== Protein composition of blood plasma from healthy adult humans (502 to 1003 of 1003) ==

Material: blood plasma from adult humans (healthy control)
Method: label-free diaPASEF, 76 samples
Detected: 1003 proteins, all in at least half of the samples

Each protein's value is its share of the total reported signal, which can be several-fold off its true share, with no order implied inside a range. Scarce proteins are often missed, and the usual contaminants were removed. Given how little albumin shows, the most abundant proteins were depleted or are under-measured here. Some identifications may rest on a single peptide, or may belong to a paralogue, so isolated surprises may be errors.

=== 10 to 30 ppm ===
ABI3BP Target of Nesh-SH3 [Q7Z7G0]
ANGPTL6 Angiopoietin-related protein 6 [Q8NI99]
ARF3/ARF1 ADP-ribosylation factor 3 [P61204]
ARHGDIB Rho GDP-dissociation inhibitor 2 [P52566]
ARPC3 Actin-related protein 2/3 complex subunit 3 [O15145]
ARPC4 Actin-related protein 2/3 complex subunit 4 [P59998]
ATP2A3 Sarcoplasmic/endoplasmic reticulum calcium ATPase 3 [Q93084]
BLVRB Flavin reductase (NADPH) [P30043]
BPIFB1 BPI fold-containing family B member 1 [Q8TDL5]
CA2 Carbonic anhydrase 2 [P00918]
CCL18 C-C motif chemokine 18 [P55774]
CLTC Clathrin heavy chain 1 [Q00610]
CST6 Cystatin-M [Q15828]
CTRB1/CTRB2 Chymotrypsinogen B [P17538]
DBNL Drebrin-like protein [Q9UJU6]
DKK3 Dickkopf-related protein 3 [Q9UBP4]
DPEP2 Dipeptidase 2 [Q9H4A9]
DPT Dermatopontin [Q07507]
DSP Desmoplakin [P15924]
EGFR Epidermal growth factor receptor [P00533]
EIF5A Eukaryotic translation initiation factor 5A-1 [P63241]
FAM20C Extracellular serine/threonine protein kinase FAM20C [Q8IXL6]
FHL1 Four and a half LIM domains protein 1 [Q13642]
FLNC Filamin-C [Q14315]
FTL Ferritin light chain [P02792]
GANAB Neutral alpha-glucosidase AB [Q14697]
GLIPR2 Golgi-associated plant pathogenesis-related protein 1 [Q9H4G4]
H6PD GDH/6PGL endoplasmic bifunctional protein [O95479]
HAMP Hepcidin [P81172]
HLA-C HLA class I histocompatibility antigen, C alpha chain [P10321]
IGF2R Cation-independent mannose-6-phosphate receptor [P11717]
IHH Indian hedgehog protein [Q14623]
ITGA2 Integrin alpha-2 [P17301]
LTBP1 Latent-transforming growth factor beta-binding protein 1 [Q14766]
MADCAM1 Mucosal addressin cell adhesion molecule 1 [Q13477]
MDH1 Malate dehydrogenase, cytoplasmic [P40925]
MEGF8 Multiple epidermal growth factor-like domains protein 8 [Q7Z7M0]
MFAP4 Microfibril-associated glycoprotein 4 [P55083]
MIF Macrophage migration inhibitory factor [P14174]
MRC1 Macrophage mannose receptor 1 [P22897]
NAP1L1 Nucleosome assembly protein 1-like 1 [P55209]
NID1 Nidogen-1 [P14543]
NPC2 NPC intracellular cholesterol transporter 2 [P61916]
PARK7 Parkinson disease protein 7 [Q99497]
PCBP1 Poly(rC)-binding protein 1 [Q15365]
PCBP2 Poly(rC)-binding protein 2 [Q15366]
PGAM1 Phosphoglycerate mutase 1 [P18669]
PLXNB1 Plexin-B1 [O43157]
PRCP Lysosomal Pro-X carboxypeptidase [P42785]
REG1A Lithostathine-1-alpha [P05451]
RELN Reelin [P78509]
RTN4RL2 Reticulon-4 receptor-like 2 [Q86UN3]
TIMP1 Metalloproteinase inhibitor 1 [P01033]
TNC Tenascin [P24821]
TPM1 Tropomyosin alpha-1 chain [P09493]
TUBA1C Tubulin alpha-1C chain [Q9BQE3]
UMOD Uromodulin [P07911]
YWHAB 14-3-3 protein beta/alpha [P31946]
YWHAG 14-3-3 protein gamma [P61981]

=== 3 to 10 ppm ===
ABHD14B Putative protein-lysine deacylase ABHD14B [Q96IU4]
ACAA1 3-ketoacyl-CoA thiolase, peroxisomal [P09110]
ACAT2 Acetyl-CoA acetyltransferase, cytosolic [Q9BWD1]
ACE Angiotensin-converting enzyme [P12821]
ACO1 Cytoplasmic aconitate hydratase [P21399]
ACP1 Low molecular weight phosphotyrosine protein phosphatase [P24666]
ACTBL2 Beta-actin-like protein 2 [Q562R1]
ACTN4 Alpha-actinin-4 [O43707]
ACTR1A Alpha-centractin [P61163]
ACTR2 Actin-related protein 2 [P61160]
ACY1 Aminoacylase-1 [Q03154]
ADAMDEC1 ADAM DEC1 [O15204]
ADAMTSL2 ADAMTS-like protein 2 [Q86TH1]
ADH4 All-trans-retinol dehydrogenase [NAD(+)] ADH4 [P08319]
ADH5 Alcohol dehydrogenase class-3 [P11766]
AK1 Adenylate kinase isoenzyme 1 [P00568]
AKR7A2 Aflatoxin B1 aldehyde reductase member 2 [O43488]
ALAD Delta-aminolevulinic acid dehydratase [P13716]
ALDH1A1 Aldehyde dehydrogenase 1A1 [P00352]
AMY1A Alpha-amylase 1 [P04745]
AMY2A Pancreatic alpha-amylase [P04746]
ANGPTL3 Angiopoietin-related protein 3 [Q9Y5C1]
ANK1 Ankyrin-1 [P16157]
ANXA1 Annexin A1 [P04083]
ANXA2 Annexin A2 [P07355]
ANXA3 Annexin A3 [P12429]
APP Amyloid-beta precursor protein [P05067]
APRT Adenine phosphoribosyltransferase [P07741]
ARG1 Arginase-1 [P05089]
ARHGAP1 Rho GTPase-activating protein 1 [Q07960]
ARHGAP18 Rho GTPase-activating protein 18 [Q8N392]
ARHGDIA Rho GDP-dissociation inhibitor 1 [P52565]
ARL6IP5 PRA1 family protein 3 [O75915]
ARPC1B Actin-related protein 2/3 complex subunit 1B [O15143]
ARPC2 Actin-related protein 2/3 complex subunit 2 [O15144]
ARRB1 Beta-arrestin-1 [P49407]
ASGR2 Asialoglycoprotein receptor 2 [P07307]
ATP2A2 Sarcoplasmic/endoplasmic reticulum calcium ATPase 2 [P16615]
ATP5F1A ATP synthase F(1) complex subunit alpha, mitochondrial [P25705]
ATP5F1B ATP synthase F(1) complex subunit beta, mitochondrial [P06576]
AZU1 Azurocidin [P20160]
B3GNT2 N-acetyllactosaminide beta-1,3-N-acetylglucosaminyltransferase 2 [Q9NY97]
B4GALT1 Beta-1,4-galactosyltransferase 1 [P15291]
BASP1 Brain acid soluble protein 1 [P80723]
BIN2 Bridging integrator 2 [Q9UBW5]
BLTP2 Bridge-like lipid transfer protein family member 2 [Q14667]
BLVRA Biliverdin reductase A [P53004]
BPGM Bisphosphoglycerate mutase [P07738]
BPI Bactericidal permeability-increasing protein [P17213]
BPIFA1 BPI fold-containing family A member 1 [Q9NP55]
BTK Tyrosine-protein kinase BTK [Q06187]
CA3 Carbonic anhydrase 3 [P07451]
CACNA2D1 Voltage-dependent calcium channel subunit alpha-2/delta-1 [P54289]
CADM1 Cell adhesion molecule 1 [Q9BY67]
CALD1 Caldesmon [Q05682]
CALR Calreticulin [P27797]
CAND1 Cullin-associated NEDD8-dissociated protein 1 [Q86VP6]
CANX Calnexin [P27824]
CAPNS1 Calpain small subunit 1 [P04632]
CAPZA1 F-actin-capping protein subunit alpha-1 [P52907]
CAPZA2 F-actin-capping protein subunit alpha-2 [P47755]
CAPZB F-actin-capping protein subunit beta [P47756]
CASS4 Cas scaffolding protein family member 4 [Q9NQ75]
CBLN4 Cerebellin-4 [Q9NTU7]
CCL14 C-C motif chemokine 14 [Q16627]
CCL16 C-C motif chemokine 16 [O15467]
CCT3 T-complex protein 1 subunit gamma [P49368]
CCT4 T-complex protein 1 subunit delta [P50991]
CCT6A T-complex protein 1 subunit zeta [P40227]
CD226 CD226 antigen [Q15762]
CD248 Endosialin [Q9HCU0]
CD36 Platelet glycoprotein 4 [P16671]
CD59 CD59 glycoprotein [P13987]
CD84 SLAM family member 5 [Q9UIB8]
CD93 Complement component C1q receptor [Q9NPY3]
CDC42 Cell division control protein 42 homolog [P60953]
CDH6 Cadherin-6 [P55285]
CDHR5 Cadherin-related family member 5 [Q9HBB8]
CEACAM1 Cell adhesion molecule CEACAM1 [P13688]
CELA2A Chymotrypsin-like elastase family member 2A [P08217]
CES1 Liver carboxylesterase 1 [P23141]
CHGA Chromogranin-A [P10645]
CHI3L1 Chitinase-3-like protein 1 [P36222]
CHIT1 Chitotriosidase-1 [Q13231]
CKM Creatine kinase M-type [P06732]
CLIC1 Chloride intracellular channel protein 1 [O00299]
CLINT1 Clathrin interactor 1 [Q14677]
CMPK1 UMP-CMP kinase [P30085]
CMTM5 CKLF-like MARVEL transmembrane domain-containing protein 5 [Q96DZ9]
CNN2 Calponin-2 [Q99439]
CNTN3 Contactin-3 [Q9P232]
COL1A1 Collagen alpha-1(I) chain [P02452]
COL5A1 Collagen alpha-1(V) chain [P20908]
CORO1B Coronin-1B [Q9BR76]
CORO1C Coronin-1C [Q9ULV4]
CPA1 Carboxypeptidase A1 [P15085]
CREG1 Protein CREG1 [O75629]
CRKL Crk-like protein [P46109]
CSK Tyrosine-protein kinase CSK [P41240]
CSPG4 Chondroitin sulfate proteoglycan 4 [Q6UVK1]
CSRP1 Cysteine and glycine-rich protein 1 [P21291]
CSTB Cystatin-B [P04080]
CTSB Cathepsin B [P07858]
CTSC Dipeptidyl peptidase 1 [P53634]
CTSG Cathepsin G [P08311]
CYB5R3 NADH-cytochrome b5 reductase 3 [P00387]
CYCS Cytochrome c [P99999]
DBN1 Drebrin [Q16643]
DCTN2 Dynactin subunit 2 [Q13561]
DCXR L-xylulose reductase [Q7Z4W1]
DDT D-dopachrome decarboxylase [P30046]
DEFA1/DEFA3 Neutrophil defensin 1 [P59665]
DIAPH1 Protein diaphanous homolog 1 [O60610]
DMBT1 Scavenger receptor cysteine-rich domain-containing protein DMBT1 [Q9UGM3]
DMKN Dermokine [Q6E0U4]
DMTN Dematin [Q08495]
DNM2 Dynamin-2 [P50570]
DOK3 Docking protein 3 [Q7L591]
DSTN Destrin [P60981]
DTD1 D-aminoacyl-tRNA deacylase 1 [Q8TEA8]
DYNLL1/DYNLL2 Dynein light chain 1, cytoplasmic [P63167]
ECH1 Delta(3,5)-Delta(2,4)-dienoyl-CoA isomerase, mitochondrial [Q13011]
ECI1 Enoyl-CoA delta isomerase 1, mitochondrial [P42126]
EEF1A1/EEF1A1P5 Elongation factor 1-alpha 1 [P68104]
EEF1G Elongation factor 1-gamma [P26641]
EEF2 Elongation factor 2 [P13639]
EFEMP2 EGF-containing fibulin-like extracellular matrix protein 2 [O95967]
EHD1 EH domain-containing protein 1 [Q9H4M9]
EHD3 EH domain-containing protein 3 [Q9NZN3]
EIF4A1 Eukaryotic initiation factor 4A-I [P60842]
ELANE Neutrophil elastase [P08246]
EMILIN1 EMILIN-1 [Q9Y6C2]
ENDOD1 Endonuclease domain-containing 1 protein [O94919]
ENG Endoglin [P17813]
EPB41 Protein 4.1 [P11171]
EPS15 Epidermal growth factor receptor substrate 15 [P42566]
ERAP1 Endoplasmic reticulum aminopeptidase 1 [Q9NZ08]
ERAP2 Endoplasmic reticulum aminopeptidase 2 [Q6P179]
ERP44 Endoplasmic reticulum resident protein 44 [Q9BS26]
ESD S-formylglutathione hydrolase [P10768]
EXT2 Exostosin-2 [Q93063]
F11R Junctional adhesion molecule A [Q9Y624]
FABP1 Fatty acid-binding protein, liver [P07148]
FABP4 Fatty acid-binding protein, adipocyte [P15090]
FABP5 Fatty acid-binding protein 5 [Q01469]
FAP Prolyl endopeptidase FAP [Q12884]
FBN1 Fibrillin-1 [P35555]
FCMR Immunoglobulin mu Fc receptor [O60667]
FGFR1 Fibroblast growth factor receptor 1 [P11362]
FITM1 Fat storage-inducing transmembrane protein 1 [A5D6W6]
FKBP1A Peptidyl-prolyl cis-trans isomerase FKBP1A [P62942]
FLT4 Vascular endothelial growth factor receptor 3 [P35916]
FUCA2 Plasma alpha-L-fucosidase [Q9BTY2]
G6PD Glucose-6-phosphate 1-dehydrogenase [P11413]
GBE1 1,4-alpha-glucan-branching enzyme [Q04446]
GCLM Glutamate--cysteine ligase regulatory subunit [P48507]
GDI1 Rab GDP dissociation inhibitor alpha [P31150]
GKN1 Gastrokine-1 [Q9NS71]
GMFG Glia maturation factor gamma [O60234]
GMPR GMP reductase 1 [P36959]
GMPR2 GMP reductase 2 [Q9P2T1]
GNAI2 Guanine nucleotide-binding protein G(i) subunit alpha-2 [P04899]
GNB1 Guanine nucleotide-binding protein G(I)/G(S)/G(T) subunit beta-1 [P62873]
GNB2 Guanine nucleotide-binding protein G(I)/G(S)/G(T) subunit beta-2 [P62879]
GOLM1 Golgi membrane protein 1 [Q8NBJ4]
GOT1 Aspartate aminotransferase, cytoplasmic [P17174]
GPD2 Glycerol-3-phosphate dehydrogenase, mitochondrial [P43304]
GPI Glucose-6-phosphate isomerase [P06744]
GPT Alanine aminotransferase 1 [P24298]
GPX1 Glutathione peroxidase 1 [P07203]
GRHPR Glyoxylate reductase/hydroxypyruvate reductase [Q9UBQ7]
GRN Progranulin [P28799]
GSS Glutathione synthetase [P48637]
GSTM1/GSTM5/GSTM4 Glutathione S-transferase Mu 1 [P09488]
GSTO1 Glutathione S-transferase omega-1 [P78417]
H1-4 Histone H1.4 [P10412]
H1-5 Histone H1.5 [P16401]
H2AC11/H2AC7/H2AC20/… Histone H2A type 1 [P0C0S8]
H2AC4/H2AC25/H2AC6 Histone H2A type 1-B/E [P04908]
H2BC5/H2BC4/H2BC18/… Histone H2B type 1-D [P58876]
H3C1/H3-3A/H3-4/… Histone H3.1 [P68431]
H4C1 Histone H4 [P62805]
HADHA Trifunctional enzyme subunit alpha, mitochondrial [P40939]
HDHD2 Haloacid dehalogenase-like hydrolase domain-containing protein 2 [Q9H0R4]
HEXB Beta-hexosaminidase subunit beta [P07686]
HK1 Hexokinase-1 [P19367]
HLA-B HLA class I histocompatibility antigen, B alpha chain [P01889]
HLA-H Putative HLA class I histocompatibility antigen, alpha chain H [P01893]
HPD 4-hydroxyphenylpyruvate dioxygenase [P32754]
HPSE Heparanase [Q9Y251]
HSD17B4 Peroxisomal multifunctional enzyme type 2 [P51659]
HSP90AA1 Heat shock protein HSP 90-alpha [P07900]
HSP90AB1 Heat shock protein HSP 90-beta [P08238]
HSPA1A/HSPA1B Heat shock 70 kDa protein 1A [P0DMV8]
HSPA9 Stress-70 protein, mitochondrial [P38646]
HSPE1 10 kDa heat shock protein, mitochondrial [P61604]
IDH1 Isocitrate dehydrogenase [NADP] cytoplasmic [O75874]
IDH2 Isocitrate dehydrogenase [NADP], mitochondrial [P48735]
IFT88 Intraflagellar transport protein 88 homolog [Q13099]
IGFBP1 Insulin-like growth factor-binding protein 1 [P08833]
IGFBP7 Insulin-like growth factor-binding protein 7 [Q16270]
IGHE Immunoglobulin heavy constant epsilon [P01854]
IGHG1 Immunoglobulin heavy constant gamma 1 [P01857]
IGHV1-58 Immunoglobulin heavy variable 1-58 [A0A0C4DH39]
IGHV7-4-1 Immunoglobulin heavy variable 7-4-1 [A0A0J9YVY3]
IGKV1D-17 Immunoglobulin kappa variable 1D-17 [A0A075B6S4]
IGKV1D-43 Immunoglobulin kappa variable 1D-43 [A0A0B4J1Z2]
IGKV2D-29 Immunoglobulin kappa variable 2D-29 [A0A075B6S2]
IGKV3D-7 Immunoglobulin kappa variable 3D-7 [A0A0C4DH55]
IGLV10-54 Immunoglobulin lambda variable 10-54 [A0A075B6I4]
IGLV3-12 Immunoglobulin lambda variable 3-12 [A0A075B6K2]
IGLV5-52 Immunoglobulin lambda variable 5-52 [A0A0A0MRZ9]
INF2 Inverted formin-2 [Q27J81]
INHBE Inhibin beta E chain [P58166]
IQGAP2 Ras GTPase-activating-like protein IQGAP2 [Q13576]
ITGA6 Integrin alpha-6 [P23229]
JUP Junction plakoglobin [P14923]
KCTD12 BTB/POZ domain-containing protein KCTD12 [Q96CX2]
KIF2A Kinesin-like protein KIF2A [O00139]
KIT Mast/stem cell growth factor receptor Kit [P10721]
KPNB1 Importin subunit beta-1 [Q14974]
LAMA2 Laminin subunit alpha-2 [P24043]
LAMC1 Laminin subunit gamma-1 [P11047]
LASP1 LIM and SH3 domain protein 1 [Q14847]
LEP Leptin [P41159]
LGALS3 Galectin-3 [P17931]
LGALS7 Galectin-7 [P47929]
LGALSL Galectin-related protein [Q3ZCW2]
LMAN1 Protein ERGIC-53 [P49257]
LMAN2 Vesicular integral-membrane protein VIP36 [Q12907]
LY6G6F Lymphocyte antigen 6 complex locus protein G6f [Q5SQ64]
LYN Tyrosine-protein kinase Lyn [P07948]
MANF Mesencephalic astrocyte-derived neurotrophic factor [P55145]
MAPRE1 Microtubule-associated protein RP/EB family member 1 [Q15691]
MAPRE2 Microtubule-associated protein RP/EB family member 2 [Q15555]
MARCO Macrophage receptor MARCO [Q9UEW3]
MAVS Mitochondrial antiviral-signaling protein [Q7Z434]
MB Myoglobin [P02144]
MDH2 Malate dehydrogenase, mitochondrial [P40926]
MEGF10 Multiple epidermal growth factor-like domains protein 10 [Q96KG7]
MFAP5 Microfibrillar-associated protein 5 [Q13361]
MGLL Monoglyceride lipase [Q99685]
MLEC Malectin [Q14165]
MNDA Myeloid cell nuclear differentiation antigen [P41218]
MOB1B/MOB1A MOB kinase activator 1B [Q7L9L4]
MPIG6B Megakaryocyte and platelet inhibitory receptor G6b [O95866]
MPO Myeloperoxidase [P05164]
MPP1 55 kDa erythrocyte membrane protein [Q00013]
MTAP S-methyl-5'-thioadenosine phosphorylase [Q13126]
MTHFD1 C-1-tetrahydrofolate synthase, cytoplasmic [P11586]
MTPN Myotrophin [P58546]
MYADM Myeloid-associated differentiation marker [Q96S97]
MYL9 Myosin regulatory light polypeptide 9 [P24844]
MYOC Myocilin [Q99972]
NAPA Alpha-soluble NSF attachment protein [P54920]
NDUFA4 Cytochrome c oxidase subunit NDUFA4 [O00483]
NECTIN1 Nectin-1 [Q15223]
NEO1 Neogenin [Q92859]
NIF3L1 NIF3-like protein 1 [Q9GZT8]
NIPSNAP3A Protein NipSnap homolog 3A [Q9UFN0]
NME1 Nucleoside diphosphate kinase A [P15531]
NME2 Nucleoside diphosphate kinase B [P22392]
NOTCH2 Neurogenic locus notch homolog protein 2 [Q04721]
NOTCH3 Neurogenic locus notch homolog protein 3 [Q9UM47]
NPEPPS Puromycin-sensitive aminopeptidase [P55786]
NRCAM Neuronal cell adhesion molecule [Q92823]
NRP2 Neuropilin-2 [O60462]
OSCAR Osteoclast-associated immunoglobulin-like receptor [Q8IYS5]
PA2G4 Proliferation-associated protein 2G4 [Q9UQ80]
PCMT1 Protein-L-isoaspartate(D-aspartate) O-methyltransferase [P22061]
PDCD6 Programmed cell death protein 6 [O75340]
PDGFRB Platelet-derived growth factor receptor beta [P09619]
PDIA4 Protein disulfide-isomerase A4 [P13667]
PDIA6 Protein disulfide-isomerase A6 [Q15084]
PDLIM7 PDZ and LIM domain protein 7 [Q9NR12]
PEAR1 Platelet endothelial aggregation receptor 1 [Q5VY43]
PEBP1 Phosphatidylethanolamine-binding protein 1 [P30086]
PECAM1 Platelet endothelial cell adhesion molecule [P16284]
PFKL ATP-dependent 6-phosphofructokinase, liver type [P17858]
PFKP ATP-dependent 6-phosphofructokinase, platelet type [Q01813]
PGD 6-phosphogluconate dehydrogenase, decarboxylating [P52209]
PGLYRP1 Peptidoglycan recognition protein 1 [O75594]
PGM1 Phosphoglucomutase-1 [P36871]
PHB2 Prohibitin-2 [Q99623]
PIP4K2A Phosphatidylinositol 5-phosphate 4-kinase type-2 alpha [P48426]
PKP1 Plakophilin-1 [Q13835]
PLEC Plectin [Q15149]
PM20D1 N-fatty-acyl-amino acid synthase/hydrolase PM20D1 [Q6GTS8]
PNLIP Pancreatic triacylglycerol lipase [P16233]
PODXL Podocalyxin [O00592]
POF1B Protein POF1B [Q8WVV4]
PPIC Peptidyl-prolyl cis-trans isomerase C [P45877]
PPP1CC Serine/threonine-protein phosphatase PP1-gamma catalytic subunit [P36873]
PPP2R1A Serine/threonine-protein phosphatase 2A 65 kDa regulatory subunit A alpha isoform [P30153]
PRDX3 Thioredoxin-dependent peroxide reductase, mitochondrial [P30048]
PRDX4 Peroxiredoxin-4 [Q13162]
PRDX5 Peroxiredoxin-5, mitochondrial [P30044]
PRKACA cAMP-dependent protein kinase catalytic subunit alpha [P17612]
PRKACB cAMP-dependent protein kinase catalytic subunit beta [P22694]
PRKAR1A cAMP-dependent protein kinase type I-alpha regulatory subunit [P10644]
PRNP Major prion protein [P04156]
PRPS1 Ribose-phosphate pyrophosphokinase 1 [P60891]
PRTN3 Myeloblastin [P24158]
PSAP Prosaposin [P07602]
PSMA1 Proteasome subunit alpha type-1 [P25786]
PSMA2 Proteasome subunit alpha type-2 [P25787]
PSMA3 Proteasome subunit alpha type-3 [P25788]
PSMA4 Proteasome subunit alpha type-4 [P25789]
PSMA5 Proteasome subunit alpha type-5 [P28066]
PSMA7 Proteasome subunit alpha type-7 [O14818]
PSMB1 Proteasome subunit beta type-1 [P20618]
PSMB2 Proteasome subunit beta type-2 [P49721]
PSMB8 Proteasome subunit beta type-8 [P28062]
PSMC3 26S proteasome regulatory subunit 6A [P17980]
PSMC6 26S proteasome regulatory subunit 10B [P62333]
PSMD7 26S proteasome non-ATPase regulatory subunit 7 [P51665]
PSMF1 Proteasome inhibitor PI31 subunit [Q92530]
PTPN6 Tyrosine-protein phosphatase non-receptor type 6 [P29350]
PTPRF Receptor-type tyrosine-protein phosphatase F [P10586]
PTPRS Receptor-type tyrosine-protein phosphatase S [Q13332]
PTTG1IP Pituitary tumor-transforming gene 1 protein-interacting protein [P53801]
PVR Poliovirus receptor [P15151]
PXDN Peroxidasin homolog [Q92626]
PYGB Glycogen phosphorylase, brain form [P11216]
PYGL Glycogen phosphorylase, liver form [P06737]
QPCT Glutaminyl-peptide cyclotransferase [Q16769]
RAB10 Ras-related protein Rab-10 [P61026]
RAB11B Ras-related protein Rab-11B [Q15907]
RAB14 Ras-related protein Rab-14 [P61106]
RAB1B Ras-related protein Rab-1B [Q9H0U4]
RAB27B Ras-related protein Rab-27B [O00194]
RAB32 Ras-related protein Rab-32 [Q13637]
RAB5C Ras-related protein Rab-5C [P51148]
RAB7A Ras-related protein Rab-7a [P51149]
RAB8A Ras-related protein Rab-8A [P61006]
RAC2 Ras-related C3 botulinum toxin substrate 2 [P15153]
RAD23B UV excision repair protein RAD23 homolog B [P54727]
RAN GTP-binding nuclear protein Ran [P62826]
RASA3 Ras GTPase-activating protein 3 [Q14644]
RDH11 Retinol dehydrogenase 11 [Q8TC12]
REG3A Regenerating islet-derived protein 3-alpha [Q06141]
RHOA Transforming protein RhoA [P61586]
RNASE1 Ribonuclease pancreatic [P07998]
RNASE2 Non-secretory ribonuclease [P10153]
RNH1 Ribonuclease inhibitor [P13489]
ROBO4 Roundabout homolog 4 [Q8WZ75]
ROCK2 Rho-associated protein kinase 2 [O75116]
RPLP0/RPLP0P6 Large ribosomal subunit protein uL10 [P05388]
RPN2 Dolichyl-diphosphooligosaccharide--protein glycosyltransferase subunit 2 [P04844]
RTN4 Reticulon-4 [Q9NQC3]
S100A12 Protein S100-A12 [P80511]
S100A4 Protein S100-A4 [P26447]
SAA2 Serum amyloid A-2 protein [P0DJI9]
SACM1L Phosphatidylinositol-3-phosphatase SAC1 [Q9NTJ5]
SAR1A/SAR1B Small COPII coat GTPase SAR1A [Q9NR31]
SECTM1 Secreted and transmembrane protein 1 [Q8WVN6]
SELP P-selectin [P16109]
SEMA4B Semaphorin-4B [Q9NPR2]
SEPTIN2 Septin-2 [Q15019]
SEPTIN6 Septin-6 [Q14141]
SEPTIN7 Septin-7 [Q16181]
SERPINB6 Serpin B6 [P35237]
SERPINE1 Plasminogen activator inhibitor 1 [P05121]
SFTPD Pulmonary surfactant-associated protein D [P35247]
SH3BGRL2 SH3 domain-binding glutamic acid-rich-like protein 2 [Q9UJC5]
SH3BGRL3 SH3 domain-binding glutamic acid-rich-like protein 3 [Q9H299]
SIGLEC14 Sialic acid-binding Ig-like lectin 14 [Q08ET2]
SLBP Histone RNA hairpin-binding protein [Q14493]
SLC25A11 Mitochondrial 2-oxoglutarate/malate carrier protein [Q02978]
SLC25A6 ADP/ATP translocase 3 [P12236]
SLC2A1 Solute carrier family 2, facilitated glucose transporter member 1 [P11166]
SLC2A3 Solute carrier family 2, facilitated glucose transporter member 3 [P11169]
SLPI Antileukoproteinase [P03973]
SMPDL3A Cyclic GMP-AMP phosphodiesterase SMPDL3A [Q92484]
SNAP23 Synaptosomal-associated protein 23 [O00161]
SNCA Alpha-synuclein [P37840]
SND1 Staphylococcal nuclease domain-containing protein 1 [Q7KZF4]
SNED1 Sushi, nidogen and EGF-like domain-containing protein 1 [Q8TER0]
SOD1 Superoxide dismutase [Cu-Zn] [P00441]
SPINK5 Serine protease inhibitor Kazal-type 5 [Q9NQ38]
SPP1 Osteopontin [P10451]
SPTA1 Spectrin alpha chain, erythrocytic 1 [P02549]
SPTB Spectrin beta chain, erythrocytic [P11277]
SRC Proto-oncogene tyrosine-protein kinase Src [P12931]
SSC5D Soluble scavenger receptor cysteine-rich domain-containing protein SSC5D [A1L4H1]
ST13 Hsc70-interacting protein [P50502]
STAB1 Stabilin-1 [Q9NY15]
STIM1 Stromal interaction molecule 1 [Q13586]
STX11 Syntaxin-11 [O75558]
STX7 Syntaxin-7 [O15400]
STXBP2 Syntaxin-binding protein 2 [Q15833]
SULT1A1 Sulfotransferase 1A1 [P50225]
SULT1A3/SULT1A4 Sulfotransferase 1A3 [P0DMM9]
SVEP1 Sushi, von Willebrand factor type A, EGF and pentraxin domain-containing protein 1 [Q4LDE5]
SYPL1 Synaptophysin-like protein 1 [Q16563]
SYTL4 Synaptotagmin-like protein 4 [Q96C24]
TALDO1 Transaldolase [P37837]
TBXAS1 Thromboxane-A synthase [P24557]
TGFB1 Transforming growth factor beta-1 proprotein [P01137]
TGFB1I1 Transforming growth factor beta-1-induced transcript 1 protein [O43294]
TGOLN2 Trans-Golgi network integral membrane protein 2 [O43493]
THY1 Thy-1 membrane glycoprotein [P04216]
TIMP2 Metalloproteinase inhibitor 2 [P16035]
TJP2 Tight junction protein 2 [Q9UDY2]
TKFC Triokinase/FMN cyclase [Q3LXA3]
TKT Transketolase [P29401]
TMED7 Transmembrane emp24 domain-containing protein 7 [Q9Y3B3]
TMSB4X Thymosin beta-4 [P62328]
TPI1 Triosephosphate isomerase [P60174]
TPM2 Tropomyosin beta chain [P07951]
TPM3 Tropomyosin alpha-3 chain [P06753]
TPP1 Tripeptidyl-peptidase 1 [O14773]
TPT1 Translationally-controlled tumor protein [P13693]
TREML1 Trem-like transcript 1 protein [Q86YW5]
TRHDE Thyrotropin-releasing hormone-degrading ectoenzyme [Q9UKU6]
TUBA8 Tubulin alpha-8 chain [Q9NY65]
TUBB Tubulin beta chain [P07437]
TUFM Elongation factor Tu, mitochondrial [P49411]
TWF2 Twinfilin-2 [Q6IBS0]
TXN Thioredoxin [P10599]
TXNDC5 Thioredoxin domain-containing protein 5 [Q8NBS9]
TXNL1 Thioredoxin-like protein 1 [O43396]
UBA1 Ubiquitin-like modifier-activating enzyme 1 [P22314]
UBA5 Ubiquitin-like modifier-activating enzyme 5 [Q9GZZ9]
UBB/UBC/RPS27A/… Polyubiquitin-B [P0CG47]
UBE2L3 Ubiquitin-conjugating enzyme E2 L3 [P68036]
UGP2 UTP--glucose-1-phosphate uridylyltransferase [Q16851]
UNC13D Protein unc-13 homolog D [Q70J99]
VASP Vasodilator-stimulated phosphoprotein [P50552]
VCP Transitional endoplasmic reticulum ATPase [P55072]
VDAC2 Non-selective voltage-gated ion channel VDAC2 [P45880]
VDAC3 Non-selective voltage-gated ion channel VDAC3 [Q9Y277]
VIM Vimentin [P08670]
VSIG4 V-set and immunoglobulin domain-containing protein 4 [Q9Y279]
WARS1 Tryptophan--tRNA ligase, cytoplasmic [P23381]
WDR1 WD repeat-containing protein 1 [O75083]
WDR44 WD repeat-containing protein 44 [Q5JSH3]
WFDC2 WAP four-disulfide core domain protein 2 [Q14508]
XPNPEP1 Xaa-Pro aminopeptidase 1 [Q9NQW7]
YWHAE 14-3-3 protein epsilon [P62258]
YWHAH 14-3-3 protein eta [Q04917]
YWHAQ 14-3-3 protein theta [P27348]
ZG16B Pancreatic adenocarcinoma up-regulated factor [Q96DA0]